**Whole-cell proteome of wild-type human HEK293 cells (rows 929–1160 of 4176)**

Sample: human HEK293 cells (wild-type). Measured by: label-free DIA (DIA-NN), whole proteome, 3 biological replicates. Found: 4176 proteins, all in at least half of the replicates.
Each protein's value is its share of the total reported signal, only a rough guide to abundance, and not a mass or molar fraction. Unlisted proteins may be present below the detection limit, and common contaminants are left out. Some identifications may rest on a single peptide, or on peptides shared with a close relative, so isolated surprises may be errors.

929. WDR12 (Ribosome biogenesis protein WDR12) [Q9GZL7] — 180 ppm
930. TUBB2B (Tubulin beta-2B chain) [Q9BVA1] — 180 ppm
931. MAP1A (Microtubule-associated protein 1A) [P78559] — 180 ppm
932. EIF2S3 (Eukaryotic translation initiation factor 2 subunit 3) [P41091] — 180 ppm
933. POLA2 (DNA polymerase alpha subunit B) [Q14181] — 180 ppm
934. ARPC1A (Actin-related protein 2/3 complex subunit 1A) [Q92747] — 180 ppm
935. HPRT1 (Hypoxanthine-guanine phosphoribosyltransferase) [P00492] — 180 ppm
936. IK (Protein Red) [Q13123] — 180 ppm
937. ALDH7A1 (Alpha-aminoadipic semialdehyde dehydrogenase) [P49419] — 180 ppm
938. LEMD3 (Inner nuclear membrane protein Man1) [Q9Y2U8] — 180 ppm
939. PA2G4 (Proliferation-associated protein 2G4) [Q9UQ80] — 180 ppm
940. TFIP11 (Tuftelin-interacting protein 11) [Q9UBB9] — 180 ppm
941. DYNC1I2 (Cytoplasmic dynein 1 intermediate chain 2) [Q13409] — 180 ppm
942. FMR1 (Fragile X messenger ribonucleoprotein 1) [Q06787] — 180 ppm
943. NOM1 (Nucleolar MIF4G domain-containing protein 1) [Q5C9Z4] — 180 ppm
944. LLGL1 (Lethal(2) giant larvae protein homolog 1) [Q15334] — 180 ppm
945. SSB (Lupus La protein) [P05455] — 180 ppm
946. COX7A2 (Cytochrome c oxidase subunit 7A2, mitochondrial) [P14406] — 180 ppm
947. ADI1 (Acireductone dioxygenase) [Q9BV57] — 180 ppm
948. ATP6V1F (V-type proton ATPase subunit F) [Q16864] — 180 ppm
949. PAIP1 (Polyadenylate-binding protein-interacting protein 1) [Q9H074] — 180 ppm
950. CMC2 (COX assembly mitochondrial protein 2 homolog) [Q9NRP2] — 180 ppm
951. CSTF1 (Cleavage stimulation factor subunit 1) [Q05048] — 180 ppm
952. LYRM7 (Complex III assembly factor LYRM7) [Q5U5X0] — 170 ppm
953. PNKD (Probable thioesterase PNKD) [Q8N490] — 170 ppm
954. GNB2 (Guanine nucleotide-binding protein G(I)/G(S)/G(T) subunit beta-2) [P62879] — 170 ppm
955. DCK (Deoxycytidine kinase) [P27707] — 170 ppm
956. TSSC4 (U5 small nuclear ribonucleoprotein TSSC4) [Q9Y5U2] — 170 ppm
957. FXR2 (RNA-binding protein FXR2) [P51116] — 170 ppm
958. CSNK2A2 (Casein kinase II subunit alpha') [P19784] — 170 ppm
959. DARS1 (Aspartate--tRNA ligase, cytoplasmic) [P14868] — 170 ppm
960. ZFAND6 (AN1-type zinc finger protein 6) [Q6FIF0] — 170 ppm
961. ALDH9A1 (4-trimethylaminobutyraldehyde dehydrogenase) [P49189] — 170 ppm
962. LARP4 (La-related protein 4) [Q71RC2] — 170 ppm
963. ACOT2 (Acyl-coenzyme A thioesterase 2, mitochondrial) [P49753] — 170 ppm
964. ALDH2 (Aldehyde dehydrogenase, mitochondrial) [P05091] — 170 ppm
965. PPIH (Peptidyl-prolyl cis-trans isomerase H) [O43447] — 170 ppm
966. CWC15 (Spliceosome-associated protein CWC15 homolog) [Q9P013] — 170 ppm
967. VPS37C (Vacuolar protein sorting-associated protein 37C) [A5D8V6] — 170 ppm
968. RAD50 (DNA repair protein RAD50) [Q92878] — 170 ppm
969. NDUFS1 (NADH-ubiquinone oxidoreductase 75 kDa subunit, mitochondrial) [P28331] — 170 ppm
970. VPS26A (Vacuolar protein sorting-associated protein 26A) [O75436] — 170 ppm
971. GTPBP4 (GTP-binding protein 4) [Q9BZE4] — 170 ppm
972. AK1 (Adenylate kinase isoenzyme 1) [P00568] — 170 ppm
973. HES3 (Transcription factor HES-3) [Q5TGS1] — 170 ppm
974. HAX1 (HCLS1-associated protein X-1) [O00165] — 170 ppm
975. RNF40 (E3 ubiquitin-protein ligase BRE1B) [O75150] — 170 ppm
976. CASP3 (Caspase-3) [P42574] — 170 ppm
977. HSDL2 (Hydroxysteroid dehydrogenase-like protein 2) [Q6YN16] — 170 ppm
978. MTAP (S-methyl-5'-thioadenosine phosphorylase) [Q13126] — 170 ppm
979. SEC24C (Protein transport protein Sec24C) [P53992] — 170 ppm
980. PDCD10 (Programmed cell death protein 10) [Q9BUL8] — 170 ppm
981. CNN3 (Calponin-3) [Q15417] — 170 ppm
982. INPPL1 (Phosphatidylinositol 3,4,5-trisphosphate 5-phosphatase 2) [O15357] — 170 ppm
983. NEDD8 (Ubiquitin-like protein NEDD8) [Q15843] — 170 ppm
984. RPS4X (Small ribosomal subunit protein eS4, X isoform) [P62701] — 170 ppm
985. SMS (Spermine synthase) [P52788] — 170 ppm
986. NOB1 (RNA-binding protein NOB1) [Q9ULX3] — 170 ppm
987. SRSF5 (Serine/arginine-rich splicing factor 5) [Q13243] — 170 ppm
988. EIF3L (Eukaryotic translation initiation factor 3 subunit L) [Q9Y262] — 170 ppm
989. ACAT1 (Acetyl-CoA acetyltransferase, mitochondrial) [P24752] — 170 ppm
990. RNF181 (E3 ubiquitin-protein ligase RNF181) [Q9P0P0] — 170 ppm
991. RRM1 (Ribonucleoside-diphosphate reductase large subunit) [P23921] — 170 ppm
992. SMC3 (Structural maintenance of chromosomes protein 3) [Q9UQE7] — 170 ppm
993. VPS35 (Vacuolar protein sorting-associated protein 35) [Q96QK1] — 170 ppm
994. PFAS (Phosphoribosylformylglycinamidine synthase) [O15067] — 170 ppm
995. METAP1 (Methionine aminopeptidase 1) [P53582] — 170 ppm
996. AAK1 (AP2-associated protein kinase 1) [Q2M2I8] — 170 ppm
997. GNAS (Guanine nucleotide-binding protein G(s) subunit alpha isoforms short) [P63092] — 170 ppm
998. TCEAL4 (Transcription elongation factor A protein-like 4) [Q96EI5] — 170 ppm
999. SMAD9 (Mothers against decapentaplegic homolog 9) [O15198] — 170 ppm
1000. IMPA1 (Inositol monophosphatase 1) [P29218] — 170 ppm
1001. GIGYF2 (GRB10-interacting GYF protein 2) [Q6Y7W6] — 170 ppm
1002. ZFP91 (E3 ubiquitin-protein ligase ZFP91) [Q96JP5] — 170 ppm
1003. RAB14 (Ras-related protein Rab-14) [P61106] — 170 ppm
1004. DHX30 (ATP-dependent RNA helicase DHX30) [Q7L2E3] — 170 ppm
1005. FHOD1 (FH1/FH2 domain-containing protein 1) [Q9Y613] — 170 ppm
1006. MRPL50 (Large ribosomal subunit protein mL50) [Q8N5N7] — 170 ppm
1007. IPO4 (Importin-4) [Q8TEX9] — 170 ppm
1008. MTNAP1 (Mitochondrial nucleoid-associated protein 1) [Q9BSJ5] — 170 ppm
1009. ACOT7 (Cytosolic acyl coenzyme A thioester hydrolase) [O00154] — 170 ppm
1010. MAP7 (Ensconsin) [Q14244] — 170 ppm
1011. FEN1 (Flap endonuclease 1) [P39748] — 160 ppm
1012. AARS1 (Alanine--tRNA ligase, cytoplasmic) [P49588] — 160 ppm
1013. PABPC4 (Polyadenylate-binding protein 4) [Q13310] — 160 ppm
1014. DDX1 (ATP-dependent RNA helicase DDX1) [Q92499] — 160 ppm
1015. SUCLA2 (Succinate--CoA ligase [ADP-forming] subunit beta, mitochondrial) [Q9P2R7] — 160 ppm
1016. RARS1 (Arginine--tRNA ligase, cytoplasmic) [P54136] — 160 ppm
1017. EPB41L3 (Band 4.1-like protein 3) [Q9Y2J2] — 160 ppm
1018. DYNLRB2 (Dynein light chain roadblock-type 2) [Q8TF09] — 160 ppm
1019. CA2 (Carbonic anhydrase 2) [P00918] — 160 ppm
1020. HEATR3 (HEAT repeat-containing protein 3) [Q7Z4Q2] — 160 ppm
1021. KLC3 (Kinesin light chain 3) [Q6P597] — 160 ppm
1022. SLC25A5 (ADP/ATP translocase 2) [P05141] — 160 ppm
1023. PPP1R7 (Protein phosphatase 1 regulatory subunit 7) [Q15435] — 160 ppm
1024. MRE11 (Double-strand break repair protein MRE11) [P49959] — 160 ppm
1025. SLC7A6OS (Probable RNA polymerase II nuclear localization protein SLC7A6OS) [Q96CW6] — 160 ppm
1026. ZFP36L2 (mRNA decay activator protein ZFP36L2) [P47974] — 160 ppm
1027. RAPSN (43 kDa receptor-associated protein of the synapse) [Q13702] — 160 ppm
1028. TRMT1 (tRNA (guanine(26)-N(2))-dimethyltransferase) [Q9NXH9] — 160 ppm
1029. MAP7D2 (MAP7 domain-containing protein 2) [Q96T17] — 160 ppm
1030. DEK (Protein DEK) [P35659] — 160 ppm
1031. RBM17 (Splicing factor 45) [Q96I25] — 160 ppm
1032. PRPF4 (U4/U6 small nuclear ribonucleoprotein Prp4) [O43172] — 160 ppm
1033. DYNC1H1 (Cytoplasmic dynein 1 heavy chain 1) [Q14204] — 160 ppm
1034. G6PD (Glucose-6-phosphate 1-dehydrogenase) [P11413] — 160 ppm
1035. HNRNPUL2 (Heterogeneous nuclear ribonucleoprotein U-like protein 2) [Q1KMD3] — 160 ppm
1036. UNG (Uracil-DNA glycosylase) [P13051] — 160 ppm
1037. UGDH (UDP-glucose 6-dehydrogenase) [O60701] — 160 ppm
1038. CTSD (Cathepsin D) [P07339] — 160 ppm
1039. CLASP2 (CLIP-associating protein 2) [O75122] — 160 ppm
1040. IARS1 (Isoleucine--tRNA ligase, cytoplasmic) [P41252] — 160 ppm
1041. PSRC1 (Proline/serine-rich coiled-coil protein 1) [Q6PGN9] — 160 ppm
1042. PDXP (Chronophin) [Q96GD0] — 160 ppm
1043. PFKP (ATP-dependent 6-phosphofructokinase, platelet type) [Q01813] — 160 ppm
1044. BRD8 (Bromodomain-containing protein 8) [Q9H0E9] — 160 ppm
1045. THOC1 (THO complex subunit 1) [Q96FV9] — 160 ppm
1046. RNASEH2B (Ribonuclease H2 subunit B) [Q5TBB1] — 160 ppm
1047. PDCD2L (Programmed cell death protein 2-like) [Q9BRP1] — 160 ppm
1048. RPL3 (Large ribosomal subunit protein uL3) [P39023] — 160 ppm
1049. SHTN1 (Shootin-1) [A0MZ66] — 160 ppm
1050. SNX3 (Sorting nexin-3) [O60493] — 160 ppm
1051. HIC2 (Hypermethylated in cancer 2 protein) [Q96JB3] — 160 ppm
1052. XRCC1 (DNA repair protein XRCC1) [P18887] — 160 ppm
1053. RPL32 (Large ribosomal subunit protein eL32) [P62910] — 160 ppm
1054. ATP6V0D1 (V-type proton ATPase subunit d 1) [P61421] — 160 ppm
1055. EIF3B (Eukaryotic translation initiation factor 3 subunit B) [P55884] — 160 ppm
1056. LUZP1 (Leucine zipper protein 1) [Q86V48] — 160 ppm
1057. SRSF10 (Serine/arginine-rich splicing factor 10) [O75494] — 160 ppm
1058. BCAP31 (B-cell receptor-associated protein 31) [P51572] — 160 ppm
1059. PDCL (Phosducin-like protein) [Q13371] — 160 ppm
1060. PPP1R10 (Serine/threonine-protein phosphatase 1 regulatory subunit 10) [Q96QC0] — 160 ppm
1061. GTF3C4 (General transcription factor 3C polypeptide 4) [Q9UKN8] — 160 ppm
1062. RANBP9 (Ran-binding protein 9) [Q96S59] — 160 ppm
1063. GTF2F2 (General transcription factor IIF subunit 2) [P13984] — 160 ppm
1064. PSAT1 (Phosphoserine aminotransferase) [Q9Y617] — 160 ppm
1065. CDCA5 (Sororin) [Q96FF9] — 160 ppm
1066. DHX15 (ATP-dependent RNA helicase DHX15) [O43143] — 160 ppm
1067. NDUFV2 (NADH dehydrogenase [ubiquinone] flavoprotein 2, mitochondrial) [P19404] — 160 ppm
1068. CFL1 (Cofilin-1) [P23528] — 160 ppm
1069. RBM3 (RNA-binding protein 3) [P98179] — 160 ppm
1070. CPOX (Oxygen-dependent coproporphyrinogen-III oxidase, mitochondrial) [P36551] — 160 ppm
1071. PPP5C (Serine/threonine-protein phosphatase 5) [P53041] — 160 ppm
1072. EIF5B (Eukaryotic translation initiation factor 5B) [O60841] — 150 ppm
1073. ZFYVE19 (Abscission/NoCut checkpoint regulator) [Q96K21] — 150 ppm
1074. NTPCR (Cancer-related nucleoside-triphosphatase) [Q9BSD7] — 150 ppm
1075. DNM2 (Dynamin-2) [P50570] — 150 ppm
1076. TXNL1 (Thioredoxin-like protein 1) [O43396] — 150 ppm
1077. TRA2A (Transformer-2 protein homolog alpha) [Q13595] — 150 ppm
1078. DDX23 (Probable ATP-dependent RNA helicase DDX23) [Q9BUQ8] — 150 ppm
1079. GNL1 (Guanine nucleotide-binding protein-like 1) [P36915] — 150 ppm
1080. GET3 (ATPase GET3) [O43681] — 150 ppm
1081. RIC8A (Chaperone Ric-8A) [Q9NPQ8] — 150 ppm
1082. CEP170 (Centrosomal protein of 170 kDa) [Q5SW79] — 150 ppm
1083. SRP68 (Signal recognition particle subunit SRP68) [Q9UHB9] — 150 ppm
1084. AK6 (Adenylate kinase isoenzyme 6) [Q9Y3D8] — 150 ppm
1085. EIF3F (Eukaryotic translation initiation factor 3 subunit F) [O00303] — 150 ppm
1086. FRG1 (Protein FRG1) [Q14331] — 150 ppm
1087. CCDC47 (PAT complex subunit CCDC47) [Q96A33] — 150 ppm
1088. ABCF2 (ATP-binding cassette sub-family F member 2) [Q9UG63] — 150 ppm
1089. C11orf98 (Uncharacterized protein C11orf98) [E9PRG8] — 150 ppm
1090. NOL6 (Nucleolar protein 6) [Q9H6R4] — 150 ppm
1091. DYNC1LI1 (Cytoplasmic dynein 1 light intermediate chain 1) [Q9Y6G9] — 150 ppm
1092. MACROH2A2 (Core histone macro-H2A.2) [Q9P0M6] — 150 ppm
1093. GPATCH4 (G patch domain-containing protein 4) [Q5T3I0] — 150 ppm
1094. RPS15A (Small ribosomal subunit protein uS8) [P62244] — 150 ppm
1095. EIF4H (Eukaryotic translation initiation factor 4H) [Q15056] — 150 ppm
1096. SDHA (Succinate dehydrogenase [ubiquinone] flavoprotein subunit, mitochondrial) [P31040] — 150 ppm
1097. EMC2 (ER membrane protein complex subunit 2) [Q15006] — 150 ppm
1098. MAK16 (Protein MAK16 homolog) [Q9BXY0] — 150 ppm
1099. AAMDC (Mth938 domain-containing protein) [Q9H7C9] — 150 ppm
1100. TOR1AIP2 (Torsin-1A-interacting protein 2) [Q8NFQ8] — 150 ppm
1101. NDUFAF2 (NADH dehydrogenase [ubiquinone] 1 alpha subcomplex assembly factor 2) [Q8N183] — 150 ppm
1102. GMFB (Glia maturation factor beta) [P60983] — 150 ppm
1103. PGLS (6-phosphogluconolactonase) [O95336] — 150 ppm
1104. POLR1A (DNA-directed RNA polymerase I subunit RPA1) [O95602] — 150 ppm
1105. SF3A1 (Splicing factor 3A subunit 1) [Q15459] — 150 ppm
1106. SNRNP27 (U4/U6.U5 small nuclear ribonucleoprotein 27 kDa protein) [Q8WVK2] — 150 ppm
1107. UFD1 (Ubiquitin recognition factor in ER-associated degradation protein 1) [Q92890] — 150 ppm
1108. ERP44 (Endoplasmic reticulum resident protein 44) [Q9BS26] — 150 ppm
1109. BACC1 (BPTF-associated chromatin complex component 1) [Q8IXM2] — 150 ppm
1110. XYLB (Xylulose kinase) [O75191] — 150 ppm
1111. LIG1 (DNA ligase 1) [P18858] — 150 ppm
1112. GATAD2A (Transcriptional repressor p66-alpha) [Q86YP4] — 150 ppm
1113. ALDH16A1 (Aldehyde dehydrogenase family 16 member A1) [Q8IZ83] — 150 ppm
1114. TPM4 (Tropomyosin alpha-4 chain) [P67936] — 150 ppm
1115. UBXN7 (UBX domain-containing protein 7) [O94888] — 150 ppm
1116. RAB5B (Ras-related protein Rab-5B) [P61020] — 150 ppm
1117. CIAO2B (Cytosolic iron-sulfur assembly component 2B) [Q9Y3D0] — 150 ppm
1118. FYTTD1 (UAP56-interacting factor) [Q96QD9] — 150 ppm
1119. TOR1AIP1 (Torsin-1A-interacting protein 1) [Q5JTV8] — 150 ppm
1120. ITPK1 (Inositol-tetrakisphosphate 1-kinase) [Q13572] — 150 ppm
1121. RBM39 (RNA-binding protein 39) [Q14498] — 150 ppm
1122. CUTC (Copper homeostasis protein cutC homolog) [Q9NTM9] — 150 ppm
1123. ABL2 (Tyrosine-protein kinase ABL2) [P42684] — 150 ppm
1124. UBR4 (E3 ubiquitin-protein ligase UBR4) [Q5T4S7] — 150 ppm
1125. CARS1 (Cysteine--tRNA ligase, cytoplasmic) [P49589] — 140 ppm
1126. SEC62 (Translocation protein SEC62) [Q99442] — 140 ppm
1127. SPDL1 (Protein Spindly) [Q96EA4] — 140 ppm
1128. RPS29 (Small ribosomal subunit protein uS14) [P62273] — 140 ppm
1129. SRRT (Serrate RNA effector molecule homolog) [Q9BXP5] — 140 ppm
1130. PAF1 (RNA polymerase II-associated factor 1 homolog) [Q8N7H5] — 140 ppm
1131. ELOVL1 (Very long chain fatty acid elongase 1) [Q9BW60] — 140 ppm, seen in 2 of 3
1132. LUC7L (Putative RNA-binding protein Luc7-like 1) [Q9NQ29] — 140 ppm
1133. SMC4 (Structural maintenance of chromosomes protein 4) [Q9NTJ3] — 140 ppm
1134. SSRP1 (FACT complex subunit SSRP1) [Q08945] — 140 ppm
1135. RRM2 (Ribonucleoside-diphosphate reductase subunit M2) [P31350] — 140 ppm
1136. VTA1 (Vacuolar protein sorting-associated protein VTA1 homolog) [Q9NP79] — 140 ppm
1137. DBN1 (Drebrin) [Q16643] — 140 ppm
1138. PMPCA (Mitochondrial-processing peptidase subunit alpha) [Q10713] — 140 ppm
1139. RBM12 (RNA-binding protein 12) [Q9NTZ6] — 140 ppm
1140. UBL4A (Ubiquitin-like protein 4A) [P11441] — 140 ppm
1141. B3GAT3 (Galactosylgalactosylxylosylprotein 3-beta-glucuronosyltransferase 3) [O94766] — 140 ppm
1142. PACSIN3 (Protein kinase C and casein kinase substrate in neurons protein 3) [Q9UKS6] — 140 ppm
1143. SAPCD2 (Suppressor APC domain-containing protein 2) [Q86UD0] — 140 ppm
1144. PEX5 (Peroxisomal targeting signal 1 receptor) [P50542] — 140 ppm
1145. ADO (2-aminoethanethiol dioxygenase) [Q96SZ5] — 140 ppm
1146. NOL7 (U3 small nucleolar RNA-associated protein NOL7) [Q9UMY1] — 140 ppm
1147. GLOD4 (Glyoxalase domain-containing protein 4) [Q9HC38] — 140 ppm
1148. CFDP1 (Craniofacial development protein 1) [Q9UEE9] — 140 ppm
1149. HMOX2 (Heme oxygenase 2) [P30519] — 140 ppm
1150. QTRT1 (Queuine tRNA-ribosyltransferase catalytic subunit 1) [Q9BXR0] — 140 ppm
1151. PLS3 (Plastin-3) [P13797] — 140 ppm
1152. CRKL (Crk-like protein) [P46109] — 140 ppm
1153. EDC4 (Enhancer of mRNA-decapping protein 4) [Q6P2E9] — 140 ppm
1154. PITRM1 (Presequence protease, mitochondrial) [Q5JRX3] — 140 ppm
1155. ANXA7 (Annexin A7) [P20073] — 140 ppm
1156. RNF114 (E3 ubiquitin-protein ligase RNF114) [Q9Y508] — 140 ppm
1157. RFC2 (Replication factor C subunit 2) [P35250] — 140 ppm
1158. YTHDF3 (YTH domain-containing family protein 3) [Q7Z739] — 140 ppm
1159. CBX3 (Chromobox protein homolog 3) [Q13185] — 140 ppm
1160. DNTTIP2 (Deoxynucleotidyltransferase terminal-interacting protein 2) [Q5QJE6] — 140 ppm